## Endocannabinoids and related lipid mediators in hypothalamus of vehicle-control UCD-T2DM rats

UCD-T2DM rats are a polygenic rat model that develops obesity and type 2 diabetes in adulthood. In this study, pregnant dams were dosed orally each day with ethanol vehicle from gestational day 8 through weaning, as the control for exposure to the flame retardant triphenyl phosphate. The hypothalamus of the offspring was later collected and profiled by targeted LC-MS/MS for monoacylglycerols, N-acylethanolamides and related signalling lipids.

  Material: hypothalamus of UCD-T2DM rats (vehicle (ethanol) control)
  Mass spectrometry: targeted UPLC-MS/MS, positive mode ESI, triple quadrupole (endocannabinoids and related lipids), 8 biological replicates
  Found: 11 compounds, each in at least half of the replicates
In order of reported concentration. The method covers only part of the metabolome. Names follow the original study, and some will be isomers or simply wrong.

| compound | seen in |
| --- | --- |
| MG 18:1 | 8/8 |
| MG 20:4 | 8/8 |
| MG 18:2 | 8/8 |
| NAE 18:0 | 8/8 |
| NAE 18:1 | 8/8 |
| NAE 22:6 | 8/8 |
| NAE 20:4 | 8/8 |
| NAE 18:2 | 8/8 |
| NAE 22:4 | 8/8 |
| NAGly 18:1 | 8/8 |
| NAE 20:3 | 6/8 |

Monoacylglycerols dominate the profile, with 2-arachidonoylglycerol (MG 20:4), the main brain endocannabinoid, second only to MG 18:1. N-acylethanolamides such as stearoyl- and oleoylethanolamide are present at levels two to three orders of magnitude lower, and anandamide (NAE 20:4) is among the minor species, as is usual for brain tissue.